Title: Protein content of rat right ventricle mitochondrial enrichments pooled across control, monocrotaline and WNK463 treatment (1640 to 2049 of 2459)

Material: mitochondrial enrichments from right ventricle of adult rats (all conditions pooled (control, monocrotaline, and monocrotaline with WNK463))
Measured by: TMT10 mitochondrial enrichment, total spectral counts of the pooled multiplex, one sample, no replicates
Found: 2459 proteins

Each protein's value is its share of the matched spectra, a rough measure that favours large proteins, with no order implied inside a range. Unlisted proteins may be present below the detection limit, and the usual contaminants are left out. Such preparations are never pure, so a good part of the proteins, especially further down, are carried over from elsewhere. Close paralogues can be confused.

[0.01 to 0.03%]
A0A0H2UHH5; Aak1 (AP2-associated protein kinase 1); Abcf3 (ATP-binding cassette sub-family F member 3); Abhd18 (Protein ABHD18); Acacb (Acetyl-CoA carboxylase beta); Adprhl2 (ADP-ribosylhydrolase like 2 (Predicted)); Aimp2 (Aminoacyl tRNA synthase complex-interacting multifunctional protein 2); Aldh3b1 (Aldehyde dehydrogenase family 3 member B1); Ankmy2 (Ankyrin repeat and MYND domain-containing protein 2); Ano6 (Anoctamin); Ap2s1 (AP-2 complex subunit sigma); Apom (Apolipoprotein M); Arfgap3 (ADP-ribosylation factor GTPase-activating protein 3); Arhgdib (Rho GDP dissociation inhibitor beta); Arpc5l (Actin-related protein 2/3 complex subunit 5-like protein); Asmtl (Acetylserotonin O-methyltransferase-like); Atl3 (Atlastin-3); Atp6v1h (V-type proton ATPase subunit H); Bcap29 (B-cell receptor-associated protein 29); Bicd2 (Bicaudal D homolog 2 (Drosophila)); Bloc1s2 (Biogenesis of lysosome-related organelles complex-1 subunit 2); Bnip1 (Vesicle transport protein SEC20).
Brk1 (BRICK1 subunit of SCAR/WAVE actin nucleating complex); Bzw1 (eIF5-mimic protein 2); C1r (C1r protein); C1s (Complement C1s subcomponent); Ca14 (Carbonic anhydrase 14); Capn2 (Calpain-2 catalytic subunit); Cbr4 (3-oxoacyl-[acyl-carrier-protein] reductase); Cd2ap (CD2-associated protein); Chmp2a (Charged multivesicular body protein 2A); Clint1 (Clathrin interactor 1); Cltb (Clathrin light chain B); Colgalt1 (Collagen beta(1-O)galactosyltransferase 1); Coro6 (Coronin-6); Cox15 (COX15 homolog, cytochrome c oxidase assembly protein (Yeast), isoform CRA_a); Cox18 (Cytochrome c oxidase assembly factor COX18); Cox20 (Cytochrome c oxidase assembly factor COX20); Cstb (Cystatin-B); Ctsl (Procathepsin L); Cyb5b (Cytochrome b5 type B); D2hgdh (D-2-hydroxyglutarate dehydrogenase, mitochondrial); Dbi (Acyl-CoA-binding protein); Dcxr (L-xylulose reductase).
Ddt (D-dopachrome decarboxylase); Ddx17 (DEAD (Asp-Glu-Ala-Asp) box polypeptide 17, isoform CRA_a); Dhrs7b (Dehydrogenase/reductase SDR family member 7B); Dnaja4 (DnaJ (Hsp40) homolog, subfamily A, member 4); Dnajc28 (DnaJ (Hsp40) homolog, subfamily C, member 28); Dpm1 (Dolichol-phosphate mannosyltransferase subunit 1); Drg1 (Developmentally-regulated GTP-binding protein 1); Dut (Deoxyuridine 5'-triphosphate nucleotidohydrolase); Dync1i2 (Cytoplasmic dynein 1 intermediate chain 2); Efhd2 (EF-hand domain-containing protein D2); Efr3a (EFR3 homolog A); Eif1ax (Eukaryotic translation initiation factor 1A, X-linked); Eif4g2 (Eukaryotic translation initiation factor 4, gamma 2); Eif5 (Eukaryotic translation initiation factor 5); Elmo1 (Engulfment and cell motility 1); Elob (Elongin-B); Eloc (Elongin-C); Emb (Embigin); Emc2 (ER membrane protein complex subunit 2); Emc8 (ER membrane protein complex subunit 8); Ephx1 (Epoxide hydrolase 1); Ephx2 (Bifunctional epoxide hydrolase 2).
Ermp1 (Endoplasmic reticulum metallopeptidase 1); Exoc4 (Exocyst complex component 4); Exoc8 (Exocyst complex component 8); Fam136a (Protein FAM136A); Fam210b (Family with sequence similarity 210, member B); Fam49b (Fam49b protein); Fkbp9 (Peptidyl-prolyl cis-trans isomerase FKBP9); Fmnl1 (Formin-like 1); Fmo3 (Flavin-containing monooxygenase 3); Glod4 (Glyoxalase domain-containing protein 4); Gorasp2 (Golgi reassembly-stacking protein 2); Gps1 (COP9 signalosome complex subunit 1); Gstz1 (Maleylacetoacetate isomerase); Hcls1 (Hematopoietic cell-specific LYN substrate 1); Hnrnpd (Heterogeneous nuclear ribonucleoprotein D0); Hnrnpf (Heterogeneous nuclear ribonucleoprotein F); Hspa13 (Heat shock 70 kDa protein 13); Hspb8 (Heat shock protein beta-8); Icam2 (Intercellular adhesion molecule 2); Ide (Insulin-degrading enzyme); Il6st (Interleukin-6 receptor subunit beta); Ilvbl (IlvB (Bacterial acetolactate synthase)-like (Predicted), isoform CRA_c).
Ipo9 (Importin 9); Iqgap2 (IQ motif-containing GTPase-activating protein 2); Irgm (Immunity-related GTPase family M protein); Isoc1 (Isochorismatase domain-containing protein 1); Itga9 (Integrin subunit alpha 9); Itgax (Integrin subunit alpha X); Jchain (Immunoglobulin joining chain); Kif1c (Kinesin-like protein KIF1C); Klhl41 (Kelch-like protein 41); Kyat1 (Kynurenine--oxoglutarate transaminase 1); Lamtor2 (Late endosomal/lysosomal adaptor, MAPK and MTOR activator 2); Lamtor5 (Hepatitis B virus x interacting protein (Predicted), isoform CRA_a); Lars2 (Leucyl-tRNA synthetase 2, mitochondrial); Lmod2 (Leiomodin-2); LOC681410 (Heterogeneous nuclear ribonucleoprotein A0); Lsamp (Limbic system-associated membrane protein); Lsm12 (LSM12 homolog); Lypla2 (Acyl-protein thioesterase 2); Manf (Mesencephalic astrocyte-derived neurotrophic factor); Mapkapk2 (MAPK-activated protein kinase 2); Mars (Methionyl-tRNA synthetase); Mbl1 (Mannose-binding protein A).
Mcu (Mitochondrial calcium uniporter); Metap2 (Methionine aminopeptidase 2); Mipep (Mitochondrial intermediate peptidase); Mmab (Corrinoid adenosyltransferase); Mmrn1 (Multimerin 1); Mrpl38 (Large ribosomal subunit protein mL38); Mrpl42 (28S ribosomal protein L42, mitochondrial); Mrpl50 (Mitochondrial ribosomal protein L50); Mrps15 (Small ribosomal subunit protein uS15m); Mrps28 (Mitochondrial ribosomal protein S28); Myo5a (Unconventional myosin-Va); Naa15 (N(alpha)-acetyltransferase 15, NatA auxiliary subunit); Nans (N-acetylneuraminate synthase); Naxd (ATP-dependent (S)-NAD(P)H-hydrate dehydratase); Nbas (NBAS subunit of NRZ tethering complex); Ncstn (Ncstn protein); Ndufa3 (NADH:ubiquinone oxidoreductase subunit A3); Ndufaf5 (Arginine-hydroxylase NDUFAF5, mitochondrial); Npc2 (NPC intracellular cholesterol transporter 2); Npr3 (Atrial natriuretic peptide receptor 3); Nudc (Nuclear migration protein nudC); P4ha1 (Prolyl 4-hydroxylase subunit alpha-1).
Pdap1 (28 kDa heat- and acid-stable phosphoprotein); Pfdn2 (Prefoldin subunit 2); Pfkl (ATP-dependent 6-phosphofructokinase, liver type); Pfkp (ATP-dependent 6-phosphofructokinase, platelet type); Pkp2 (Plakophilin-2); Pmm2 (Phosphomannomutase); Ppp1r12a (Protein phosphatase 1 regulatory subunit); Ppp1r12b (Protein phosphatase 1 regulatory subunit); Ppp1r9b (Neurabin-2); Pptc7 (Protein phosphatase); Prelp (Prolargin); Psmb8 (Proteasome subunit beta type-8); Psmc2 (26S proteasome regulatory subunit 7); Psmd14 (Proteasome (Prosome, macropain) 26S subunit, non-ATPase, 14); Psmd3 (Proteasome (Prosome, macropain) 26S subunit, non-ATPase, 3); Psmd8 (Proteasome 26S subunit, non-ATPase 8); Ptbp1 (Polypyrimidine tract-binding protein 1); Ptpa (Serine/threonine-protein phosphatase 2A activator); Q6MG12 (Uncharacterized protein C6orf136 homolog); Rab3c (Ras-related protein Rab-3C); Rabl3 (RAB, member of RAS oncogene family-like 3); Rad23b (UV excision repair protein RAD23 homolog B).
Rai14 (Ankycorbin); Ralb (Ras-related protein Ral-B); Ranbp1 (RAN-binding protein 1); Rap1gap2 (RAP1 GTPase-activating protein 2); Rcn2 (Reticulocalbin-2); Rcsd1 (RCSD domain containing 1 (Predicted), isoform CRA_a); Rnaset2 (Ribonuclease T2); Rnpep (Aminopeptidase B); Rpl9 (Large ribosomal subunit protein uL6); Rps27 (Small ribosomal subunit protein eS27); Rtn1 (Reticulon-1); Rtn2 (Reticulon-2); Ruvbl2 (RuvB-like helicase); S100a13 (S100 calcium-binding protein A13); Sardh (Sarcosine dehydrogenase, mitochondrial); Sars2 (Seryl-tRNA synthetase 2 (Predicted)); Scamp3 (Secretory carrier-associated membrane protein); Septin8 (Septin-8); Sfxn1 (Sidoreflexin); Sgcb (Sarcoglycan, beta); Sirpa (Tyrosine-protein phosphatase non-receptor type substrate 1); Slc25a46 (Mitochondrial outer membrane protein SLC25A46).
Slc3a2 (Amino acid transporter heavy chain SLC3A2); Smim26 (RGD1566320 (Predicted)); Snx18 (Sorting nexin); Snx27 (Sorting nexin-27); Sord (Sorbitol dehydrogenase); Srp68 (Signal recognition particle subunit SRP68); Srsf3 (RCG61099, isoform CRA_c); Ssbp1 (Single-stranded DNA-binding protein, mitochondrial); Ssr1 (Translocon-associated protein subunit alpha); Stat3 (Signal transducer and activator of transcription 3); Stau2 (Double-stranded RNA-binding protein Staufen homolog 2); Supv3l1 (ATP-dependent RNA helicase SUPV3L1, mitochondrial); Tcirg1 (V-type proton ATPase subunit a); Tjp2 (Tight junction protein 2); Tmem109 (Voltage-gated monoatomic cation channel TMEM109); Tmem70 (Similar to RIKEN cDNA 2210416J16 (Predicted), isoform CRA_b); Tmod2 (Tropomodulin-2); Tmod3 (RCG25684, isoform CRA_a); Tmx2 (Thioredoxin-related transmembrane protein 2); Tmx3 (Thioredoxin-related transmembrane protein 3); Tnni3k (Serine/threonine-protein kinase TNNI3K); Tomm20 (Mitochondrial import receptor subunit TOM20 homolog).
Tpd52l1 (TPD52 like 1); Ttc19 (Tetratricopeptide repeat protein 19, mitochondrial); Txlnb (Taxilin beta); Txnrd1 (Thioredoxin reductase 1, cytoplasmic); Usp14 (Ubiquitin carboxyl-terminal hydrolase); Vamp8 (Vesicle-associated membrane protein 8); Vcan (Versican core protein); Vps13a (Vacuolar protein sorting 13 homolog A); Vps18 (VPS18 core subunit of CORVET and HOPS complexes); Vwa5a (von Willebrand factor A domain-containing protein 5A); Wbp2 (WW domain binding protein 2, isoform CRA_b); Wipi1 (WD repeat domain, phosphoinositide-interacting 1); Xpnpep3 (Xaa-Pro aminopeptidase 3); Yes1 (Tyrosine-protein kinase); Zmpste24 (CAAX prenyl protease).

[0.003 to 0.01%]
A0A0G2JXB7 (Ig-like domain-containing protein); A0A0G2K4K2 (Ig-like domain-containing protein); Abcb4 (Phosphatidylcholine translocator ABCB4): annotated in: cell membrane and apical cell membrane; Acp6 (Acid phosphatase 6, lysophosphatidic); Acsl5 (Long-chain-fatty-acid--CoA ligase 5): annotated in: mitochondrion and endoplasmic reticulum; Adck1 (AarF domain containing kinase 1 (Predicted)); Agt (Angiotensinogen): annotated in: secreted; Akr1c1 (Aldo-keto reductase family 1, member C1); Aldh16a1 (Aldehyde dehydrogenase family 16 member A1); Alox12 (Polyunsaturated fatty acid lipoxygenase ALOX12): annotated in: cytoplasm and cytosol; Anp32b (Acidic leucine-rich nuclear phosphoprotein 32 family member B): annotated in: nucleus; Anp32e (Acidic leucine-rich nuclear phosphoprotein 32 family member E): annotated in: cytoplasm and nucleus; Ap3d1 (Adaptor-related protein complex 3 subunit delta 1); Arl1 (ADP-ribosylation factor-like protein 1): annotated in: Golgi and membrane; Armh3 (Armadillo-like helical domain-containing 3); Atl2 (Atlastin GTPase 2); Atxn2l (Ataxin 2-like); B1WC88 (UPF0729 protein C18orf32 homolog): annotated in: endoplasmic reticulum and lipid droplet; C1qa (Complement C1q subcomponent subunit A): annotated in: secreted and cell surface; Cacna1c (Voltage-dependent L-type calcium channel subunit alpha); Cad (Carbamoyl-phosphate synthetase 2, aspartate transcarbamylase, and dihydroorotase); Cant1 (Soluble calcium-activated nucleotidase 1): annotated in: endoplasmic reticulum and Golgi; Cc2d1b (Coiled-coil and C2 domain-containing protein 1B): annotated in: nucleus; Cdc42 (Cell division control protein 42 homolog): annotated in: cell membrane and midbody; Cdh2 (Cadherin-2): annotated in: cell membrane and sarcolemma; Cdh5 (Cadherin-5); Chmp4b (Charged multivesicular body protein 4B); Cnpy3 (Canopy FGF-signaling regulator 3); Coasy (Coenzyme A synthase); Cog3 (Component of oligomeric golgi complex 3).
Cog6 (Conserved oligomeric Golgi complex subunit 6): annotated in: Golgi; Col4a2 (Collagen type IV alpha 2 chain); Commd2 (COMM domain containing 2 (Predicted), isoform CRA_c); Commd5 (COMM domain-containing protein 5): annotated in: nucleus; Cops2 (COP9 signalosome complex subunit 2): annotated in: cytoplasm and nucleus; Coq8b (Atypical kinase COQ8B, mitochondrial): annotated in: mitochondrion and cytoplasm; Coro7 (Coronin-7): annotated in: Golgi and cytoplasmic vesicle; Cox19 (Cytochrome c oxidase assembly factor COX19); Cpox (Oxygen-dependent coproporphyrinogen-III oxidase, mitochondrial): annotated in: mitochondrion; Creld1 (Protein disulfide isomerase Creld1): annotated in: membrane; Crk (Adapter molecule crk): annotated in: cytoplasm and cell membrane; Cul2 (Cullin 2); Cygb (Cytoglobin): annotated in: cytoplasm and nucleus; Dhx9 (DEAH (Asp-Glu-Ala-His) box polypeptide 9 (Predicted)); Diaph1 (Protein diaphanous homolog 1): annotated in: cell membrane and cell projection; Dnajb12 (DnaJ (Hsp40) homolog, subfamily B, member 12); Dnajb4 (DnaJ (Hsp40) homolog, subfamily B, member 4); Dnase2 (Deoxyribonuclease-2-alpha): annotated in: lysosome; Dstn (Destrin); Dtx3l (Deltex E3 ubiquitin ligase 3L); E9PT39 (HP domain-containing protein); Eif3h (Eukaryotic translation initiation factor 3 subunit H): annotated in: cytoplasm; Eif4a3 (Eukaryotic initiation factor 4A-III): annotated in: nucleus and cytoplasm; Eif5b (Eukaryotic translation initiation factor 5B): annotated in: cytoplasm; Eif6 (Eukaryotic translation initiation factor 6): annotated in: cytoplasm and nucleus; Eml1 (Echinoderm microtubule-associated protein-like 1): annotated in: cytoplasm and perinuclear region; Entpd2 (Ectonucleoside triphosphate diphosphohydrolase 2); Eps15 (Epidermal growth factor receptor pathway substrate 15); Exoc1 (Exocyst complex component 1); F8WFR8 (AIRC domain-containing protein).
Fam234a (Protein FAM234A): annotated in: membrane; Fap (Fibroblast activation protein, alpha); Fetub (Fetuin-B): annotated in: secreted; Fgl2 (Fibrinogen-like 2); Galnt1 (Polypeptide N-acetylgalactosaminyltransferase 1): annotated in: Golgi and secreted; Gbp2 (Guanylate-binding protein 2): annotated in: cytoplasmic vesicle membrane and Golgi; Gfm2 (Ribosome-releasing factor 2, mitochondrial): annotated in: mitochondrion; Glrx5 (Glutaredoxin 5); Gm2a (GM2 ganglioside activator); Gmfg (Glia maturation factor gamma); Golm1 (Golgi membrane protein 1); Grb10 (Growth factor receptor-bound protein 10): annotated in: cytoplasm; Hmox1 (Heme oxygenase 1): annotated in: endoplasmic reticulum; Hp1bp3 (Heterochromatin protein 1-binding protein 3): annotated in: nucleus and chromosome; Hras (GTPase HRas): annotated in: cell membrane and Golgi; Hsd11b1 (11-beta-hydroxysteroid dehydrogenase 1): annotated in: endoplasmic reticulum; Hsdl1 (Inactive hydroxysteroid dehydrogenase-like protein 1): annotated in: mitochondrion; Hspb2 (Heat shock protein beta-2): annotated in: cytoplasm and nucleus; Iba57 (Iron-sulfur cluster assembly factor IBA57); Ifnl3 (Interferon, lambda 3); Ighm (Immunoglobulin heavy constant mu); Impdh2 (Inosine-5'-monophosphate dehydrogenase 2): annotated in: cytoplasm and nucleus; Inf2 (Inverted formin-2); Ipo7 (Importin 7); Kpna3 (Importin subunit alpha); Lactb2 (Endoribonuclease LACTB2): annotated in: mitochondrion; Lgals3bp (Galectin-3-binding protein): annotated in: secreted and extracellular space; LOC134480898 (Glyceraldehyde-3-phosphate dehydrogenase); M0RAV0 (Ig-like domain-containing protein); Macroh2a1 (Core histone macro-H2A.1): annotated in: nucleus and chromosome.
Man1a1 (alpha-1,2-Mannosidase); Map4k4 (Mitogen-activated protein kinase kinase kinase kinase 4); Mapre1 (Microtubule-associated protein RP/EB family member 1): annotated in: cytoplasm and cytoskeleton; Mesd (LRP chaperone MESD): annotated in: endoplasmic reticulum; Mgll (Monoglyceride lipase): annotated in: cytoplasm and cytosol; Micu1 (Calcium uptake protein 1, mitochondrial): annotated in: mitochondrion; Minpp1 (Multiple inositol polyphosphate phosphatase 1): annotated in: endoplasmic reticulum and secreted; Mospd1 (Motile sperm domain-containing protein 1): annotated in: endoplasmic reticulum and Golgi; Mrm3 (Mitochondrial rRNA methyltransferase 3); Mrpl14 (Large ribosomal subunit protein uL14m): annotated in: mitochondrion; Mrpl20 (Mitochondrial ribosomal protein L20); Mrpl32 (Mitochondrial ribosomal protein L32); Mrps25 (Small ribosomal subunit protein mS25): annotated in: mitochondrion; Mycbp (Myc-binding protein); Myzap (Myocardial zonula adherens protein): annotated in: cytoplasm and cytoskeleton; Napsa (Napsin); Ndufaf7 (Protein arginine methyltransferase NDUFAF7, mitochondrial): annotated in: mitochondrion; Nenf (Neudesin): annotated in: secreted and extracellular space; Neu1 (Sialidase-1): annotated in: lysosome and cell membrane; Nhlrc2 (NHL repeat containing 2 (Predicted)); Nhlrc3 (NHL repeat-containing 3); Nid2 (Nidogen-2): annotated in: secreted and extracellular space; Nppa (Natriuretic peptides A): annotated in: secreted and perikaryon; P4ha2 (Procollagen-proline, 2-oxoglutarate 4-dioxygenase (Proline 4-hydroxylase), alpha II polypeptide (Predicted), isoform CRA_a); Pck2 (Phosphoenolpyruvate carboxykinase 2 (mitochondrial)); Pdcd6 (Programmed cell death protein 6): annotated in: endoplasmic reticulum and cytoplasmic vesicle; Pdgfra (Platelet-derived growth factor receptor alpha): annotated in: cell membrane and cell projection; Pdha2 (Pyruvate dehydrogenase E1 component subunit alpha, testis-specific form, mitochondrial): annotated in: mitochondrion; Pdlim3 (PDZ and LIM domain 3, isoform CRA_a); Pepd (Xaa-Pro dipeptidase).
Pex16 (Peroxisomal membrane protein PEX16); Pex6 (Peroxisomal ATPase PEX6): annotated in: cytoplasm and cytosol; Pgm5 (Phosphoglucomutase-like protein 5): annotated in: cell junction and adherens junction; Pigt (Phosphatidylinositol glycan anchor biosynthesis, class T); Pisd (Phosphatidylserine decarboxylase proenzyme, mitochondrial): annotated in: mitochondrion and cytoplasm; Plbd2 (Putative phospholipase B-like 2): annotated in: lysosome; Pld3 (5'-3' exonuclease PLD3): annotated in: endoplasmic reticulum and lysosome; Pld4 (Phospholipase D family, member 4); Plekho2 (Pleckstrin homology domain-containing O2); Ppm1g (Protein phosphatase 1G): annotated in: cytoplasm and membrane; Ppp1r18 (Protein phosphatase 1, regulatory subunit 18); Ppp2r2a (Serine/threonine-protein phosphatase 2A 55 kDa regulatory subunit B alpha isoform); Ppp3ca (Protein phosphatase 3 catalytic subunit alpha): annotated in: cytoplasm and cell membrane; Ppt1 (Palmitoyl-protein thioesterase 1): annotated in: lysosome and secreted; Psmb1 (Proteasome subunit beta type-1): annotated in: cytoplasm and nucleus; Psmd9 (26S proteasome non-ATPase regulatory subunit 9); Pxmp2 (Peroxisomal membrane protein 2): annotated in: peroxisome; Pycr2 (Pyrroline-5-carboxylate reductase 2): annotated in: cytoplasm and mitochondrion; Rab12 (Ras-related protein Rab-12): annotated in: recycling endosome membrane and lysosome; Rab27a (Ras-related protein Rab-27A): annotated in: membrane and melanosome; Rab33b (RAB33B, member RAS oncogene family); Rab3gap2 (Rab3 GTPase-activating protein non-catalytic subunit); Rars1 (Arginine--tRNA ligase, cytoplasmic): annotated in: cytoplasm and cytosol; Rbbp7 (Histone-binding protein RBBP7): annotated in: nucleus; Rheb (GTP-binding protein Rheb); Rmdn3 (Regulator of microtubule dynamics protein 3): annotated in: mitochondrion and cytoplasm; Rmnd1 (Required for meiotic nuclear division 1 homolog); Rock1 (Rho-associated protein kinase 1): annotated in: cytoplasm and cytoskeleton; Rps26 (Small ribosomal subunit protein eS26): annotated in: cytoplasm and cytosol; Rps28 (Small ribosomal subunit protein eS28): annotated in: cytoplasm and cytosol.
RT1-Ba (Rano class II histocompatibility antigen, B alpha chain): annotated in: membrane; RT1-Bb (Rano class II histocompatibility antigen, B-1 beta chain): annotated in: membrane; Rtca (RNA 3'-terminal phosphate cyclase); Sae1 (SUMO-activating enzyme subunit 1): annotated in: nucleus; Sdcbp (Syntenin-1): annotated in: cell junction and focal adhesion; Sdf2l1 (Stromal cell-derived factor 2-like 1); Sec63 (SEC63 homolog, protein translocation regulator); Serpine1 (Plasminogen activator inhibitor 1): annotated in: secreted; Sirt5 (NAD-dependent protein deacylase sirtuin-5, mitochondrial): annotated in: mitochondrion and cytoplasm; Slc25a15 (Mitochondrial ornithine transporter 1): annotated in: mitochondrion; Slc25a51 (Mitochondrial nicotinamide adenine dinucleotide transporter SLC25A51): annotated in: mitochondrion; Slc28a2 (Sodium/nucleoside cotransporter 2): annotated in: membrane and apicolateral cell membrane; Snta1 (Snta1 protein); Sptlc1 (Serine palmitoyltransferase 1): annotated in: endoplasmic reticulum; Srp14 (RCG26543, isoform CRA_b); Stat1 (Signal transducer and activator of transcription); Stat5b (Signal transducer and activator of transcription 5B): annotated in: cytoplasm and nucleus; Steap4 (Metalloreductase STEAP4); Stk10 (Serine/threonine-protein kinase 10); Stk24 (Serine/threonine-protein kinase 24): annotated in: cytoplasm and nucleus; Sts (Steryl-sulfatase): annotated in: microsome membrane and endoplasmic reticulum; Taco1 (Translational activator of cytochrome c oxidase 1): annotated in: mitochondrion; Tap2 (Antigen peptide transporter 2); Tcerg1 (Transcription elongation regulator 1); Timm10b (Mitochondrial import inner membrane translocase subunit Tim10 B): annotated in: mitochondrion; Timmdc1 (Complex I assembly factor TIMMDC1, mitochondrial): annotated in: mitochondrion; Tm9sf2 (Transmembrane 9 superfamily member 2): annotated in: endosome membrane and Golgi; Tmem38a (Trimeric intracellular cation channel type A): annotated in: sarcoplasmic reticulum membrane and nucleus; Tomm7 (Translocase of outer mitochondrial membrane 7); Trip10 (Cdc42-interacting protein 4): annotated in: cytoplasm and cytoskeleton.
Tsg101 (Tumor susceptibility gene 101 protein): annotated in: cytoplasm and early endosome membrane; Tspan8 (Tetraspanin); Ttc37 (Tetratricopeptide repeat domain 37); Twf2 (Protein tyrosine kinase 9-like (A6-related protein) (Predicted), isoform CRA_b); Txnl1 (Thioredoxin-like protein 1): annotated in: cytoplasm and nucleus; Ube2k (Huntingtin interacting protein 2 (Predicted), isoform CRA_a); Ufc1 (Ubiquitin-fold modifier-conjugating enzyme 1); Ufsp2 (Ufm1-specific protease 2): annotated in: endoplasmic reticulum and cytoplasm; Upf1 (UPF1, RNA helicase and ATPase); Use1 (Unconventional SNARE in the ER 1); Vamp2 (Vesicle-associated membrane protein 2): annotated in: cytoplasmic vesicle and secretory vesicle; Vldlr (Very low-density lipoprotein receptor): annotated in: membrane and clathrin-coated pit; Vps16 (Vacuolar protein sorting-associated protein 16 homolog); Vps4b (Vacuolar protein sorting 4 homolog B); Wdr45b (WD repeat domain 45B); Zw10 (Centromere/kinetochore protein zw10 homolog): annotated in: cytoplasm and endoplasmic reticulum; Zzef1 (Zinc finger ZZ-type and EF-hand domain-containing 1).